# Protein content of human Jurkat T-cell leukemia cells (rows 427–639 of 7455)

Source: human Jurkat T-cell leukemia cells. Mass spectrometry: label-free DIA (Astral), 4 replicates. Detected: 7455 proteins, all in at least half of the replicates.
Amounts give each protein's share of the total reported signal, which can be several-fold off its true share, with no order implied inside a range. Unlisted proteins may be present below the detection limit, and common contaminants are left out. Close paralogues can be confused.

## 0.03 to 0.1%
  ACAT1 [P24752]
  ACTN1 [P12814]
  ACTR2 [P61160]
  ADH5 [P11766]
  AHSA1 [O95433]
  AKR1B1 [P15121]
  ANP32E [Q9BTT0]
  ANXA5 [P08758]
  ARF4 [P18085]
  ARPC1B [O15143]
  ARPC2 [O15144]
  ARPC4 [P59998]
  ARPC5 [O15511]
  ATP5F1D [P30049]
  ATP5PB [P24539]
  ATP5PO [P48047]
  BAG2 [O95816]
  BCAP31 [P51572]
  BOLA2 [Q9H3K6]
  BUB3 [O43684]
  BZW1 [Q7L1Q6]
  CAND1 [Q86VP6]
  CANX [P27824]
  CCNB1 [P14635]
  CD47 [Q08722]
  CHCHD3 [Q9NX63]
  COMT [P21964]
  COX6C [P09669]
  CPSF6 [Q16630]
  CTPS1 [P17812]
  CTSD [P07339]
  DAZAP1 [Q96EP5]
  DBN1 [Q16643]
  DDB1 [Q16531]
  DDOST [P39656]
  DDX1 [Q92499]
  DDX17 [Q92841]
  DDX3X/DDX3Y [O00571]
  DIAPH1 [O60610]
  DLD [P09622]
  DPYSL2 [Q16555]
  EDF1 [O60869]
  EFHD2 [Q96C19]
  EFTUD2 [Q15029]
  EIF1AY/EIF1AX [O14602]
  EIF2S3/EIF2S3B [P41091]
  EIF3C/EIF3CL [Q99613]
  EIF3E [P60228]
  EIF3J [O75822]
  EIF3L [Q9Y262]
  EIF4B [P23588]
  EIF4G1 [Q04637]
  EIF4H [Q15056]
  ETF1 [P62495]
  FAM98B [Q52LJ0]
  FARSB [Q9NSD9]
  FKBP3 [Q00688]
  FLNB [O75369]
  G3BP2 [Q9UN86]
  GANAB [Q14697]
  GCLC [P48506]
  GIMAP4 [Q9NUV9]
  GLO1 [Q04760]
  GLOD4 [Q9HC38]
  GLRX3 [O76003]
  H1-10 [Q92522]
  HADH [Q16836]
  HADHA [P40939]
  HARS1 [P12081]
  HDGF [P51858]
  HMGCS1 [Q01581]
  HPRT1 [P00492]
  HSD17B10 [Q99714]
  HSPH1 [Q92598]
  IARS1 [P41252]
  IMMT [Q16891]
  KPNA2 [P52292]
  LAMP2 [P13473]
  LAP3 [P28838]
  LASP1 [Q14847]
  LMAN1 [P49257]
  LMNB2 [Q03252]
  LRPPRC [P42704]
  LRRC47 [Q8N1G4]
  MAGOHB/MAGOH [Q96A72]
  ME2 [P23368]
  MRPL39 [Q9NYK5]
  MTA2 [O94776]
  MVD [P53602]
  MYBBP1A [Q9BQG0]
  MZB1 [Q8WU39]
  NRAS/KRAS/HRAS [P01111]
  PAFAH1B3 [Q15102]
  PDIA4 [P13667]
  PHF5A [Q7RTV0]
  PITPNB [P48739]
  PNN [Q9H307]
  PPM1G [O15355]
  PPP5C [P53041]
  PRMT1 [Q99873]
  PRPF8 [Q6P2Q9]
  PSMB4 [P28070]
  PSMC2 [P35998]
  PSMC4 [P43686]
  PSMC5 [P62195]
  PSMD1 [Q99460]
  PSMD6 [Q15008]
  PSMD7 [P51665]
  PSME3 [P61289]
  PTGES3 [Q15185]
  PTPRC [P08575]
  RAB14 [P61106]
  RBM8A [Q9Y5S9]
  RBMX/RBMXL1 [P38159]
  RCC1 [P18754]
  RHOG [P84095]
  RNH1 [P13489]
  RNPS1 [Q15287]
  RPA1 [P27694]
  RPA2 [P15927]
  RPL10 [P27635]
  RPN2 [P04844]
  RPS4X [P62701]
  RTCB [Q9Y3I0]
  RUVBL1 [Q9Y265]
  RUVBL2 [Q9Y230]
  SARS1 [P49591]
  SEC22B [O75396]
  SEC61B [P60468]
  SEPTIN2 [Q15019]
  SEPTIN7 [Q16181]
  SF3A3 [Q12874]
  SF3B2 [Q13435]
  SF3B3 [Q15393]
  SF3B6 [Q9Y3B4]
  SFXN1 [Q9H9B4]
  SLC2A4RG [Q9NR83]
  SMARCC1 [Q92922]
  SNRNP70 [P08621]
  SNRPA [P09012]
  SNRPA1 [P09661]
  SNX3 [O60493]
  SORD [Q00796]
  SPTBN1 [Q01082]
  SRM [P19623]
  SRP9 [P49458]
  SSBP1 [Q04837]
  ST13P5/ST13 [Q8NFI4]
  SYNCRIP [O60506]
  TARS1 [P26639]
  TBCB [Q99426]
  TECR [Q9NZ01]
  TFRC [P02786]
  TIPRL [O75663]
  TLN1 [Q9Y490]
  TMX1 [Q9H3N1]
  TOP1 [P11387]
  TRAP1 [Q12931]
  TUT4 [Q5TAX3]
  TXNDC5 [Q8NBS9]
  TXNRD1 [Q16881]
  U2AF1 [Q01081]
  UBE2D3/UBE2D2 [P61077]
  UBE2I [P63279]
  UQCRC1 [P31930]
  VDAC3 [Q9Y277]
  XPO1 [O14980]
  YBX1 [P67809]
  YWHAH [Q04917]

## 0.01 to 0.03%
  ABCB6 [Q9NP58]
  AKR1A1 [P14550]
  AP2M1 [Q96CW1]
  APEX1 [P27695]
  ARF5 [P84085]
  ATP5F1E/ATP5F1EP2 [P56381]
  ATP5MF [P56134]
  BLVRB [P30043]
  BSG [P35613]
  COPA [P53621]
  CSNK2B [P67870]
  DDX18 [Q9NVP1]
  DHCR24 [Q15392]
  DNAJA2 [O60884]
  DYNC1H1 [Q14204]
  EIF3B [P55884]
  EIF3H [O15372]
  ENO2 [P09104]
  IFI16 [Q16666]
  ITGA4 [P13612]
  LBR [Q14739]
  MARS1 [P56192]
  PES1 [O00541]
  PFDN2 [Q9UHV9]
  PGAM5 [Q96HS1]
  PRMT3 [O60678]
  PSIP1 [O75475]
  PSMC6 [P62333]
  PSMD14 [O00487]
  PSMD8 [P48556]
  PUF60 [Q9UHX1]
  RBM39 [Q14498]
  RPL38 [P63173]
  RRM1 [P23921]
  RTN3 [O95197]
  SDHA [P31040]
  SLIRP [Q9GZT3]
  SNRPB/SNRPN [P14678]
  SRSF10 [O75494]
  SRSF2 [Q01130]
  THRAP3 [Q9Y2W1]
  TSN [Q15631]
  UBE2L3/UBE2L5 [P68036]
  UQCRC2 [P22695]